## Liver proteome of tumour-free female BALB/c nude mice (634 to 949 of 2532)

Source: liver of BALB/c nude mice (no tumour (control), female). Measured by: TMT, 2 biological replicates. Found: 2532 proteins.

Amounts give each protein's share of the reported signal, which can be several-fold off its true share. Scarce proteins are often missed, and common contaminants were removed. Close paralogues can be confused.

gene	description	amount (%)
Glod4	Glyoxalase domain-containing protein 4	0.037
Slc25a11	Mitochondrial 2-oxoglutarate/malate carrier protein	0.037
Eif3c	Eukaryotic translation initiation factor 3 subunit C	0.037
Ddx39b	Spliceosome RNA helicase Ddx39b	0.037
Hdhd3	Haloacid dehalogenase-like hydrolase domain-containing protein 3	0.037
Acot2	Acyl-coenzyme A thioesterase 2, mitochondrial	0.037
Syncrip	Heterogeneous nuclear ribonucleoprotein Q	0.037
Rab7a	Ras-related protein Rab-7a	0.037
Manf	Mesencephalic astrocyte-derived neurotrophic factor	0.037
Dars1	Aspartate--tRNA ligase, cytoplasmic	0.037
Gclm	Glutamate--cysteine ligase regulatory subunit	0.037
Ctnna1	Catenin alpha-1	0.037
Hdgf	Hepatoma-derived growth factor	0.037
Gbe1	1,4-alpha-glucan-branching enzyme	0.036
Eif2s3x	Eukaryotic translation initiation factor 2 subunit 3, X-linked	0.036
Nherf1	Na(+)/H(+) exchange regulatory cofactor NHE-RF1	0.036
Anxa4	Annexin A4	0.036
Rpl19	Large ribosomal subunit protein eL19	0.036
Aadat	Kynurenine/alpha-aminoadipate aminotransferase, mitochondrial	0.036
Rps14	Small ribosomal subunit protein uS11	0.036
Timm44	Mitochondrial import inner membrane translocase subunit TIM44	0.036
Lactb2	Endoribonuclease LACTB2	0.036
Psmc5	26S proteasome regulatory subunit 8	0.036
Psmb2	Proteasome subunit beta type-2	0.036
Vps35	Vacuolar protein sorting-associated protein 35	0.036
Rpl30	Large ribosomal subunit protein eL30	0.036
Mtch2	Mitochondrial carrier homolog 2	0.036
Rpl38	Large ribosomal subunit protein eL38	0.036
Pgd	6-phosphogluconate dehydrogenase, decarboxylating	0.036
Hebp1	Heme-binding protein 1	0.036
Vapa	Vesicle-associated membrane protein-associated protein A	0.036
Ndufa9	NADH dehydrogenase [ubiquinone] 1 alpha subcomplex subunit 9, mitochondrial	0.035
Psma6	Proteasome subunit alpha type-6	0.035
Fdps	Farnesyl pyrophosphate synthase	0.035
Nipsnap3b	Protein NipSnap homolog 3B	0.035
Ndufv2	NADH dehydrogenase [ubiquinone] flavoprotein 2, mitochondrial	0.035
Echdc2	Enoyl-CoA hydratase domain-containing protein 2, mitochondrial	0.035
Hmgcs1	Hydroxymethylglutaryl-CoA synthase, cytoplasmic	0.035
Hrg	Histidine-rich glycoprotein	0.035
Ndufs4	NADH dehydrogenase [ubiquinone] iron-sulfur protein 4, mitochondrial	0.034
Prkcsh	Glucosidase 2 subunit beta	0.034
Capza2	F-actin-capping protein subunit alpha-2	0.034
Retsat	All-trans-retinol 13,14-reductase	0.034
Rhoa	Transforming protein RhoA	0.034
Isoc1	Isochorismatase domain-containing protein 1	0.034
Wdr1	WD repeat-containing protein 1	0.034
Ndufc2	NADH dehydrogenase [ubiquinone] 1 subunit C2	0.034
Cand1	Cullin-associated NEDD8-dissociated protein 1	0.034
Plec	Plectin	0.034
Cap1	Adenylyl cyclase-associated protein 1	0.033
Aldh5a1	Succinate-semialdehyde dehydrogenase, mitochondrial	0.033
Galm	Galactose mutarotase	0.033
Rab18	Ras-related protein Rab-18	0.033
Ddx1	ATP-dependent RNA helicase DDX1	0.033
Ndufa5	NADH dehydrogenase [ubiquinone] 1 alpha subcomplex subunit 5	0.033
Ndufa2	NADH dehydrogenase [ubiquinone] 1 alpha subcomplex subunit 2	0.033
Fabp5	Fatty acid-binding protein 5	0.033
Rps23	Small ribosomal subunit protein uS12	0.033
Lman1	Protein ERGIC-53	0.033
Pbld2	Phenazine biosynthesis-like domain-containing protein 2	0.033
Rpl31	Large ribosomal subunit protein eL31	0.033
Rpl21	Large ribosomal subunit protein eL21	0.033
Naprt	Nicotinate phosphoribosyltransferase	0.033
Atp5f1d	ATP synthase F(1) complex subunit delta, mitochondrial	0.033
Rac1	Ras-related C3 botulinum toxin substrate 1	0.033
Lasp1	LIM and SH3 domain protein 1	0.033
Rab35	Ras-related protein Rab-35	0.033
Bpnt1	3'(2'),5'-bisphosphate nucleotidase 1	0.033
Fabp2	Fatty acid-binding protein, intestinal	0.033
Aox3	Aldehyde oxidase 3	0.033
Keg1	Glycine N-acyltransferase-like protein Keg1	0.033
Eif3b	Eukaryotic translation initiation factor 3 subunit B	0.032
Ddb1	DNA damage-binding protein 1	0.032
Psma5	Proteasome subunit alpha type-5	0.032
Ces1c	Carboxylesterase 1C	0.032
Pdcd6ip	Programmed cell death 6-interacting protein	0.032
Pmm2	Phosphomannomutase 2	0.032
Slc25a12	Electrogenic aspartate/glutamate antiporter SLC25A12, mitochondrial	0.032
Nars1	Asparagine--tRNA ligase, cytoplasmic	0.032
Mettl26	Methyltransferase-like 26	0.032
Clybl	Citramalyl-CoA lyase, mitochondrial	0.032
Sult2a1	Sulfotransferase 2A1	0.032
Uqcrq	Cytochrome b-c1 complex subunit 8	0.032
Glyctk	Glycerate kinase	0.032
Uqcr10	Cytochrome b-c1 complex subunit 9	0.032
Flnb	Filamin-B	0.031
Mpc1	Mitochondrial pyruvate carrier 1	0.031
Fahd1	Oxaloacetate tautomerase FAHD1, mitochondrial	0.031
Ftl1	Ferritin light chain 1	0.031
Fggy	FGGY carbohydrate kinase domain-containing protein	0.031
H2-K1	H-2 class I histocompatibility antigen, K-D alpha chain	0.031
Cyp2b9	Cytochrome P450 2B9	0.031
Saa1	Serum amyloid A-1 protein	0.031
Ddc	Aromatic-L-amino-acid decarboxylase	0.031
Arf1	ADP-ribosylation factor 1	0.031
Egfr	Epidermal growth factor receptor	0.031
Hint2	Adenosine 5'-monophosphoramidase HINT2	0.031
Blvrb	Flavin reductase (NADPH)	0.031
Rad23b	UV excision repair protein RAD23 homolog B	0.031
Tdo2	Tryptophan 2,3-dioxygenase	0.03
H1-2	Histone H1.2	0.03
Psmd1	26S proteasome non-ATPase regulatory subunit 1	0.03
Mlec	Malectin	0.03
Dlat	Dihydrolipoyllysine-residue acetyltransferase component of pyruvate dehydrogenase complex, mitochondrial	0.03
Atp11c	Phospholipid-transporting ATPase 11C	0.03
Cluh	Clustered mitochondria protein homolog	0.03
Actn1	Alpha-actinin-1	0.029
Ttr	Transthyretin	0.029
Pnpo	Pyridoxine-5'-phosphate oxidase	0.029
Txnrd1	Thioredoxin reductase 1, cytoplasmic	0.029
Hsd3b3	3 beta-hydroxysteroid dehydrogenase/Delta 5-->4-isomerase type 3	0.029
F2	Prothrombin	0.029
Ahsg	Alpha-2-HS-glycoprotein	0.029
Psmb1	Proteasome subunit beta type-1	0.029
Hmgb1	High mobility group protein B1	0.029
Serbp1	SERPINE1 mRNA-binding protein 1	0.029
Dpp4	Dipeptidyl peptidase 4	0.029
Ggcx	Vitamin K-dependent gamma-carboxylase	0.029
Rpl36a	Large ribosomal subunit protein eL42	0.029
Psma2	Proteasome subunit alpha type-2	0.029
Atp5mf	ATP synthase F(0) complex subunit f, mitochondrial	0.029
Kyat1	Kynurenine--oxoglutarate transaminase 1	0.029
Atox1	Copper transport protein ATOX1	0.029
Atp5me	ATP synthase F(0) complex subunit e, mitochondrial	0.029
Gk	Glycerol kinase	0.029
Atl3	Atlastin-3	0.029
Hsd17b12	Very-long-chain 3-oxoacyl-CoA reductase	0.029
Maoa	Amine oxidase [flavin-containing] A	0.029
Myl12b	Myosin regulatory light chain 12B	0.029
Rpl27a	Large ribosomal subunit protein uL15	0.028
Rab11b	Ras-related protein Rab-11B	0.028
Psmc6	26S proteasome regulatory subunit 10B	0.028
Itih3	Inter-alpha-trypsin inhibitor heavy chain H3	0.028
Hacd3	Very-long-chain (3R)-3-hydroxyacyl-CoA dehydratase 3	0.028
Atp1b1	Sodium/potassium-transporting ATPase subunit beta-1	0.028
Srsf1	Serine/arginine-rich splicing factor 1	0.028
Anp32a	Acidic leucine-rich nuclear phosphoprotein 32 family member A	0.028
Serpinc1	Antithrombin-III	0.028
Rpl34	Large ribosomal subunit protein eL34	0.028
Hyi	Putative hydroxypyruvate isomerase	0.028
Flna	Filamin-A	0.028
Cfh	Complement factor H	0.028
Arhgdia	Rho GDP-dissociation inhibitor 1	0.028
Mtarc1	Mitochondrial amidoxime-reducing component 1	0.028
Cbr4	3-oxoacyl-[acyl-carrier-protein] reductase	0.028
Cyc1	Cytochrome c1, heme protein, mitochondrial	0.028
Acnat2	Acyl-coenzyme A amino acid N-acyltransferase 2	0.028
Tpt1	Translationally-controlled tumor protein	0.028
H2-D1	H-2 class I histocompatibility antigen, D-D alpha chain	0.028
Atad3a	ATPase family AAA domain-containing protein 3A	0.028
Prdx4	Peroxiredoxin-4	0.028
Cyp2d9	Cytochrome P450 2D9	0.028
Psmc3	26S proteasome regulatory subunit 6A	0.027
Prep	Prolyl endopeptidase	0.027
Sephs2	Selenide, water dikinase 2	0.027
Sfpq	Splicing factor, proline- and glutamine-rich	0.027
Hsd17b8	(3R)-3-hydroxyacyl-CoA dehydrogenase	0.027
Ola1	Obg-like ATPase 1	0.027
Igkc	Immunoglobulin kappa constant	0.027
St13	Hsc70-interacting protein	0.027
Nnmt	Nicotinamide N-methyltransferase	0.027
Gnb2	Guanine nucleotide-binding protein G(I)/G(S)/G(T) subunit beta-2	0.027
Psmd13	26S proteasome non-ATPase regulatory subunit 13	0.027
Eif3f	Eukaryotic translation initiation factor 3 subunit F	0.027
Ptms	Parathymosin	0.027
Ighm	Immunoglobulin heavy constant mu	0.027
Cyp4f14	Leukotriene-B4 omega-hydroxylase 3	0.026
Hint1	Adenosine 5'-monophosphoramidase HINT1	0.026
Rars1	Arginine--tRNA ligase, cytoplasmic	0.026
Ighg1	Ig gamma-1 chain C region, membrane-bound form	0.026
Mogs	Mannosyl-oligosaccharide glucosidase	0.026
Ssr1	Translocon-associated protein subunit alpha	0.026
Ywhaq	14-3-3 protein theta	0.026
Gstt2	Glutathione S-transferase theta-2	0.026
Pdzk1	Na(+)/H(+) exchange regulatory cofactor NHE-RF3	0.026
Psmb4	Proteasome subunit beta type-4	0.026
Bsg	Basigin	0.026
Coq8a	Atypical kinase COQ8A, mitochondrial	0.026
Ddah1	N(G),N(G)-dimethylarginine dimethylaminohydrolase 1	0.026
Eif3e	Eukaryotic translation initiation factor 3 subunit E	0.026
Ndufa6	NADH dehydrogenase [ubiquinone] 1 alpha subcomplex subunit 6	0.026
Ndufs6	NADH dehydrogenase [ubiquinone] iron-sulfur protein 6, mitochondrial	0.026
Hao1	2-Hydroxyacid oxidase 1	0.026
Acadsb	Short/branched chain specific acyl-CoA dehydrogenase, mitochondrial	0.026
Faah	Fatty-acid amide hydrolase 1	0.025
Rtcb	RNA-splicing ligase RtcB homolog	0.025
Rpl11	Large ribosomal subunit protein uL5	0.025
Tmed9	Transmembrane emp24 domain-containing protein 9	0.025
Acaca	Acetyl-CoA carboxylase 1	0.025
Atic	Bifunctional purine biosynthesis protein ATIC	0.025
Kpnb1	Importin subunit beta-1	0.025
Slco1b2	Solute carrier organic anion transporter family member 1B2	0.025
Urad	2-oxo-4-hydroxy-4-carboxy-5-ureidoimidazoline decarboxylase	0.025
Ctsz	Cathepsin Z	0.025
Ywhab	14-3-3 protein beta/alpha	0.025
Apeh	Acylamino-acid-releasing enzyme	0.025
Capzb	F-actin-capping protein subunit beta	0.025
Ndufs7	NADH dehydrogenase [ubiquinone] iron-sulfur protein 7, mitochondrial	0.025
Gpt2	Alanine aminotransferase 2	0.025
Ndufa8	NADH dehydrogenase [ubiquinone] 1 alpha subcomplex subunit 8	0.025
Cyb5b	Cytochrome b5 type B	0.025
Echdc3	Enoyl-CoA hydratase domain-containing protein 3, mitochondrial	0.025
Pgk2	Phosphoglycerate kinase 2	0.025
Atp5mg	ATP synthase F(0) complex subunit g, mitochondrial	0.025
Eif4h	Eukaryotic translation initiation factor 4H	0.025
Vwa8	von Willebrand factor A domain-containing protein 8	0.025
Hnrnpc	Heterogeneous nuclear ribonucleoproteins C1/C2	0.025
Psmd6	26S proteasome non-ATPase regulatory subunit 6	0.025
Nme1	Nucleoside diphosphate kinase A	0.025
Eif2s2	Eukaryotic translation initiation factor 2 subunit 2	0.025
Acad8	Isobutyryl-CoA dehydrogenase, mitochondrial	0.025
Glrx3	Glutaredoxin-3	0.025
Rbp1	Retinol-binding protein 1	0.024
Ywhah	14-3-3 protein eta	0.024
Mup2	Major urinary protein 2	0.024
Steap4	Metalloreductase STEAP4	0.024
Farsb	Phenylalanine--tRNA ligase beta subunit	0.024
Rdh16	Retinol dehydrogenase 16	0.024
Clic4	Chloride intracellular channel protein 4	0.024
Hnrnpd	Heterogeneous nuclear ribonucleoprotein D0	0.024
Erap1	Endoplasmic reticulum aminopeptidase 1	0.024
Tmed2	Transmembrane emp24 domain-containing protein 2	0.024
Hnrnph2	Heterogeneous nuclear ribonucleoprotein H2	0.024
Ugt1a9	UDP-glucuronosyltransferase 1A9	0.024
Scly	Selenocysteine lyase	0.024
Uggt1	UDP-glucose:glycoprotein glucosyltransferase 1	0.024
Rps5	Small ribosomal subunit protein uS7	0.024
Psmb7	Proteasome subunit beta type-7	0.024
Lman2	Vesicular integral-membrane protein VIP36	0.024
Psmd12	26S proteasome non-ATPase regulatory subunit 12	0.024
Galk1	Galactokinase	0.024
Anpep	Aminopeptidase N	0.024
Ctnnd1	Catenin delta-1	0.024
Ugt1a6	UDP-glucuronosyltransferase 1A6	0.024
Slc38a3	Sodium-coupled neutral amino acid transporter 3	0.023
Hsdl2	Hydroxysteroid dehydrogenase-like protein 2	0.023
Tmem205	Transmembrane protein 205	0.023
Scarb1	Scavenger receptor class B member 1	0.023
Tubb2a	Tubulin beta-2A chain	0.023
Tmed10	Transmembrane emp24 domain-containing protein 10	0.023
Dhcr24	Delta(24)-sterol reductase	0.023
Ppp2r1a	Serine/threonine-protein phosphatase 2A 65 kDa regulatory subunit A alpha isoform	0.023
Eif3l	Eukaryotic translation initiation factor 3 subunit L	0.023
Eif3i	Eukaryotic translation initiation factor 3 subunit I	0.023
Qars1	Glutamine--tRNA ligase	0.023
Rps15	Small ribosomal subunit protein uS19	0.023
Yars1	Tyrosine--tRNA ligase, cytoplasmic	0.022
Sec24a	Protein transport protein Sec24A	0.022
Fkbp4	Peptidyl-prolyl cis-trans isomerase FKBP4	0.022
Fech	Ferrochelatase, mitochondrial	0.022
Ahsa1	Activator of 90 kDa heat shock protein ATPase homolog 1	0.022
Idh3a	Isocitrate dehydrogenase [NAD] subunit alpha, mitochondrial	0.022
Rps21	Small ribosomal subunit protein eS21	0.022
Sacm1l	Phosphatidylinositol-3-phosphatase SAC1	0.022
Ctsl	Procathepsin L	0.022
Ndufb5	NADH dehydrogenase [ubiquinone] 1 beta subcomplex subunit 5, mitochondrial	0.022
Anxa2	Annexin A2	0.022
Nit1	Deaminated glutathione amidase	0.021
Ssr4	Translocon-associated protein subunit delta	0.021
Coq9	Ubiquinone biosynthesis protein COQ9, mitochondrial	0.021
Mydgf	Myeloid-derived growth factor	0.021
Crip2	Cysteine-rich protein 2	0.021
C1qbp	Complement component 1 Q subcomponent-binding protein, mitochondrial	0.021
Col6a2	Collagen alpha-2(VI) chain	0.021
Rab2a	Ras-related protein Rab-2A	0.021
Snx3	Sorting nexin-3	0.021
Timm13	Mitochondrial import inner membrane translocase subunit Tim13	0.021
Fbl	rRNA 2'-O-methyltransferase fibrillarin	0.021
Rpl32	Large ribosomal subunit protein eL32	0.021
Cyp3a13	Cytochrome P450 3A13	0.021
Ces3b	Carboxylesterase 3B	0.021
Urah	5-hydroxyisourate hydrolase	0.021
Vapb	Vesicle-associated membrane protein-associated protein B	0.021
Paics	Bifunctional phosphoribosylaminoimidazole carboxylase/phosphoribosylaminoimidazole succinocarboxamide synthetase	0.021
Opa1	Dynamin-like GTPase OPA1, mitochondrial	0.021
Acy3	N-acyl-aromatic-L-amino acid amidohydrolase (carboxylate-forming)	0.02
Arpc4	Actin-related protein 2/3 complex subunit 4	0.02
Sec61b	Protein transport protein Sec61 subunit beta	0.02
Gpd2	Glycerol-3-phosphate dehydrogenase, mitochondrial	0.02
Reep6	Receptor expression-enhancing protein 6	0.02
Eif2s1	Eukaryotic translation initiation factor 2 subunit 1	0.02
Txnl1	Thioredoxin-like protein 1	0.02
Ube2l3	Ubiquitin-conjugating enzyme E2 L3	0.02
Lmnb2	Lamin-B2	0.02
Farsa	Phenylalanine--tRNA ligase alpha subunit	0.02
Pura	Transcriptional activator protein Pur-alpha	0.02
Rpl35	Large ribosomal subunit protein uL29	0.02
Sfxn1	Sideroflexin-1	0.02
Eif5	Eukaryotic translation initiation factor 5	0.02
Cttn	Src substrate cortactin	0.02
Rplp1	Large ribosomal subunit protein P1	0.02
Psmb5	Proteasome subunit beta type-5	0.02
Ttc38	Tetratricopeptide repeat protein 38	0.02
Ndufb6	NADH dehydrogenase [ubiquinone] 1 beta subcomplex subunit 6	0.02
Ptgr3	Prostaglandin reductase-3	0.02
Rpl22	Large ribosomal subunit protein eL22	0.02
Rbmxl1	RNA binding motif protein, X-linked-like-1	0.02
Strap	Serine-threonine kinase receptor-associated protein	0.02
Ube2n	Ubiquitin-conjugating enzyme E2 N	0.019
Dnaja2	DnaJ homolog subfamily A member 2	0.019
Fermt2	Fermitin family homolog 2	0.019
Ambp	Protein AMBP	0.019
Naca	Nascent polypeptide-associated complex subunit alpha, muscle-specific form	0.019
Sec63	Translocation protein SEC63 homolog	0.019
Rab5b	Ras-related protein Rab-5B	0.019
Kars1	Lysine--tRNA ligase	0.019
Gnpnat1	Glucosamine 6-phosphate N-acetyltransferase	0.019
Ido2	Indoleamine 2,3-dioxygenase 2	0.019
Fabp4	Fatty acid-binding protein, adipocyte	0.019
Wdsub1	WD repeat, SAM and U-box domain-containing protein 1	0.019
Etf1	Eukaryotic peptide chain release factor subunit 1	0.019
Gpd1l	Glycerol-3-phosphate dehydrogenase 1-like protein	0.019
Khsrp	Far upstream element-binding protein 2	0.019
Hsd17b6	17-beta-hydroxysteroid dehydrogenase type 6	0.019
Ndufs8	NADH dehydrogenase [ubiquinone] iron-sulfur protein 8, mitochondrial	0.019
Ppp2cb	Serine/threonine-protein phosphatase 2A catalytic subunit beta isoform	0.019